Ric1 Guanine nucleotide exchange factor subunit RIC1, Mus musculus

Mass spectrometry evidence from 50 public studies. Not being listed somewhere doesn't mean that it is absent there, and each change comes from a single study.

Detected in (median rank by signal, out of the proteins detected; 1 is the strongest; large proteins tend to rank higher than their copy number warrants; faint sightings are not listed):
cardiomyocytes | no. 630 of 5500 (1 study)
tenocytes | no. 2800 of 6200 (1 study)
astrocytes | no. 3500 of 6100 (1 study)
spermatogonia | no. 3900 of 7300 (1 study)
spermatocytes | no. 3900 of 7000 (1 study)
MH22a cells | no. 3800 of 6300 (1 study)
B cells | no. 4300 of 7500 (1 study)
N9 microglia | no. 4000 of 6300 (1 study)
cortical neurons | no. 4700 of 8600 (1 study)
retina | no. 4400 of 7300 (1 study)
Hepa 1-6 cells | no. 4500 of 7800 (1 study)
podocytes | no. 4400 of 7400 (1 study)
cerebellum | no. 4000 of 6000 (1 study)
NSC-34 cells | no. 4100 of 6300 (1 study)
cortical astrocytes | no. 4300 of 6500 (1 study)
IMG microglial cells | no. 4800 of 8100 (1 study)
liver | no. 4800 of 7800 (7 studies, 2000 to 5900)
T cells | no. 4700 of 7400 (1 study)
glomeruli | no. 5500 of 9700 (1 study)
embryonic fibroblasts | no. 4900 of 7700 (3 studies, 4200 to 5900)
hippocampal neurons | no. 5000 of 8000 (1 study)
primary neurons | no. 5400 of 9200 (1 study)
brain endothelial cells | no. 4800 of 7200 (1 study)
bone marrow-derived macrophages | no. 5100 of 7800 (3 studies, 3900 to 5600)
cultured microglia | no. 4900 of 7000 (1 study)
BV-2 cells | no. 5300 of 8100 (1 study)
ovary | no. 5200 of 7900 (1 study)
spinal cord macrophages | no. 5500 of 8400 (1 study)
kidney | no. 6300 of 11000 (1 study)
blood progenitor cells | no. 5700 of 8300 (1 study)
brain | no. 6800 of 11000 (1 study)

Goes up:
LPS + IL-4 stimulation vs naive — primary B cells from mouse lymph nodes, activated in culture — 5.9× (n=3)
LPS and IL-4 (24 h) vs naive — CD19+ B cells sorted from lymph nodes of adult C57BL/6 mice — 3.9× (n=3)
TLR9 ligand added vs none, in wild-type B cells stimulated with anti-IgM and anti-CD40 — splenic CD23+ B cells from mice, purified and stimulated in vitro — 2.2× (n=4)
TLR9 ligand added vs none, in Rock1 knockout B cells stimulated with anti-IgM and anti-CD40 — splenic CD23+ B cells from mice, purified and stimulated in vitro — 2.1× (n=4)
anti-CD40 + IL-4 (40 h) vs naive — B cells purified from lymph nodes of adult C57BL/6 mice — 3.5× (n=3)
anti-IgM + anti-CD40 (40 h) vs naive — B cells purified from lymph nodes of adult C57BL/6 mice — 1.9× (n=3)
anti-IgM + anti-CD40 + IL-4 (40 h) vs naive — B cells purified from lymph nodes of adult C57BL/6 mice — 3.1× (n=3)
anti-IgM + IL-4 (40 h) vs naive — B cells purified from lymph nodes of adult C57BL/6 mice — 4.6× (n=3)
CD3/CD28 activation for 24 h vs non-stimulated, empty vector — primary CD4+ T cells from mice transduced with an empty vector — 1.5× (n=4)
Foxn1 overexpression vs GFP control, both in normoxia — cultured mouse keratinocytes co-cultured with dermal fibroblasts — 2×
Foxn1 overexpression vs GFP control, both in hypoxia — cultured mouse keratinocytes co-cultured with dermal fibroblasts — 1.7×
hepatocyte-specific Atg7 knockout vs control — cytoplasmic fraction of livers from 3-month-old C57BL/6 mice — 3.5×
postnatal day 15 vs day 10 — oocytes isolated from mouse ovaries — 5.8× (n=6)

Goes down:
CYLD-deficient vs wild-type, day 4 of reprogramming — mouse embryonic fibroblasts and early iPSC colonies during reprogramming with Yamanaka factors — quantified only in WT day 4 (n=3)
day 3 vs day 0 of reprogramming, CYLD-deficient — mouse embryonic fibroblasts and early iPSC colonies during reprogramming with Yamanaka factors — 3.2× (n=3)
4 weeks vs 1 week of age — liver of C57BL/6J mice — 2× (n=10)

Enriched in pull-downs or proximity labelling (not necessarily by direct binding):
Homer1 intrabody-TurboID vs control TurboID — biotinylated proteins captured from hippocampal CA1 pyramidal neurons of mice — 3.7× (n=4)

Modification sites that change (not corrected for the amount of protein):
S1016 phosphorylation (Q69ZJ7): BCNU and auranofin (2 h) vs untreated, both without insulin — 3T3-L1 adipocytes differentiated in culture from fibroblasts — 3.5× higher (n=4)
S1016 phosphorylation (Q69ZJ7): insulin stimulation vs no insulin, both untreated — 3T3-L1 adipocytes differentiated in culture from fibroblasts — 4.8× higher (n=4)
S1016 phosphorylation (Q69ZJ7): insulin (100 nM, 10 min) vs no insulin, in control cells — mouse 3T3-L1 adipocytes differentiated in culture — 7.9× higher (n=6)
S1016 phosphorylation (Q69ZJ7): insulin (100 nM, 10 min) vs no insulin, in dexamethasone-treated cells — mouse 3T3-L1 adipocytes differentiated in culture — 8.8× higher (n=4)
S1016 phosphorylation (Q69ZJ7): insulin (100 nM, 10 min) vs no insulin, in antimycin A-treated cells — mouse 3T3-L1 adipocytes differentiated in culture — 5.7× higher (n=4)
S1016 phosphorylation (Q69ZJ7): chronic insulin vs untreated, both insulin-stimulated — mouse 3T3-L1 adipocytes differentiated in culture — 4.3× lower (n=4)
S1016 phosphorylation (Q69ZJ7): JAK2 V617F vs wild-type JAK2, both untreated — mouse Ba/F3 pro-B cells expressing JAK2 — 2.3× higher (n=4)
S1016 phosphorylation (Q69ZJ7): EPO vs untreated, wild-type JAK2 — mouse Ba/F3 pro-B cells expressing JAK2 — 1.9× higher (n=4)
S1036 phosphorylation (Q69ZJ7): BCNU and auranofin (2 h) vs untreated, both without insulin — 3T3-L1 adipocytes differentiated in culture from fibroblasts — 4.6× higher (n=4)
S1036 phosphorylation (Q69ZJ7): BCNU and auranofin (2 h) vs untreated, both stimulated with insulin — 3T3-L1 adipocytes differentiated in culture from fibroblasts — 1.8× higher (n=4)
S1036 phosphorylation (Q69ZJ7): insulin stimulation vs no insulin, both untreated — 3T3-L1 adipocytes differentiated in culture from fibroblasts — 3.2× higher (n=4)
S1036 phosphorylation (Q69ZJ7): JAK2 V617F vs wild-type JAK2, both untreated — mouse Ba/F3 pro-B cells expressing JAK2 — quantified only in V617F untreated (n=4)
S1036 phosphorylation (Q69ZJ7): ruxolitinib and EPO vs EPO alone, wild-type JAK2 — mouse Ba/F3 pro-B cells expressing JAK2 — 2.2× lower (n=4)
S1150 phosphorylation (Q69ZJ7): etoposide (0.5 µM, 4 h) vs untreated — mouse embryonic stem cells grown in SILAC medium — 1.5× higher (n=2)
S1171 and/or S1174 phosphorylation (Q69ZJ7): JAK2 V617F vs wild-type JAK2, both untreated — mouse Ba/F3 pro-B cells expressing JAK2 — quantified only in WT untreated (n=4)
S1171 and/or S1174 phosphorylation (Q69ZJ7): EPO vs untreated, wild-type JAK2 — mouse Ba/F3 pro-B cells expressing JAK2 — 1.6× higher (n=4)
S1188 phosphorylation (Q69ZJ7): ruxolitinib and EPO vs EPO alone, wild-type JAK2 — mouse Ba/F3 pro-B cells expressing JAK2 — 2× higher (n=4)
S1188 phosphorylation (Q69ZJ7): Ybx1 shRNA knockdown vs non-targeting shRNA — mouse Ba/F3 pro-B cells expressing JAK2 V617F — 1.6× higher (n=4)
S1370 phosphorylation (Q69ZJ7): pilocarpine-induced status epilepticus vs mock treatment, both 4 h after, diazepam given to both — hippocampus of adult male C57BL/6N mice — 1.5× higher (n=4)
T991 phosphorylation (Q69ZJ7): BCNU and auranofin (2 h) vs untreated, both without insulin — 3T3-L1 adipocytes differentiated in culture from fibroblasts — 5.1× higher (n=4)
T991 phosphorylation (Q69ZJ7): insulin stimulation vs no insulin, both untreated — 3T3-L1 adipocytes differentiated in culture from fibroblasts — 6.1× higher (n=4)
T991 phosphorylation (Q69ZJ7): insulin (100 nM, 10 min) vs no insulin, in control cells — mouse 3T3-L1 adipocytes differentiated in culture — 2.5× lower (n=6)
T991 phosphorylation (Q69ZJ7): insulin (100 nM, 10 min) vs no insulin, in dexamethasone-treated cells — mouse 3T3-L1 adipocytes differentiated in culture — 2.2× lower (n=4)
T991 phosphorylation (Q69ZJ7): insulin (100 nM, 10 min) vs no insulin, in MPQ-treated cells — mouse 3T3-L1 adipocytes differentiated in culture — 3.5× lower (n=4)
T991 phosphorylation (Q69ZJ7): JAK2 V617F vs wild-type JAK2, both untreated — mouse Ba/F3 pro-B cells expressing JAK2 — 5.4× higher (n=4)
T991 phosphorylation (Q69ZJ7): quizartinib (24 h) vs untreated — mouse Ba/F3 cells expressing FLT3-ITD with the insertion in the juxtamembrane domain — 3× lower (n=4)
T991 phosphorylation (Q69ZJ7): 4OHT induction of cRAF-ErT2 (2 h) vs non-induced, both with DMSO — Erk1-knockout, Erk2-null mouse embryonic stem cells expressing analogue-sensitive Erk2 Q103A and inducible cRAF-ErT2 — 1.5× higher (n=3)
T991 phosphorylation (Q69ZJ7): 32 °C vs 37 °C, both in 350 mOsm/l medium — quiescent primary lung fibroblasts from mice, grown to confluence in culture — 1.4× higher (n=2)
T995 phosphorylation (Q69ZJ7): BCNU and auranofin (2 h) vs untreated, both without insulin — 3T3-L1 adipocytes differentiated in culture from fibroblasts — 3.8× higher (n=4)
T995 phosphorylation (Q69ZJ7): insulin stimulation vs no insulin, both untreated — 3T3-L1 adipocytes differentiated in culture from fibroblasts — 5.5× higher (n=4)
T995 phosphorylation (Q69ZJ7): JAK2 V617F vs wild-type JAK2, both untreated — mouse Ba/F3 pro-B cells expressing JAK2 — quantified only in V617F untreated (n=4)
T995 phosphorylation (Q69ZJ7): quizartinib (1.5 h) vs untreated — mouse Ba/F3 cells expressing FLT3-ITD with the insertion in the juxtamembrane domain — 4.8× lower (n=4)
T995 phosphorylation (Q69ZJ7): 4OHT induction of cRAF-ErT2 (2 h) vs non-induced, both with DMSO — Erk1-knockout, Erk2-null mouse embryonic stem cells expressing analogue-sensitive Erk2 Q103A and inducible cRAF-ErT2 — 1.6× higher (n=3)
T995 phosphorylation (UID133600): 1 Gy X-rays vs unirradiated, 4 h after irradiation, in Xrcc5 (Ku80) knockout cells — Xrcc5 (Ku80) knockout mouse IB10 embryonic stem cells — 2.3× higher (n=4)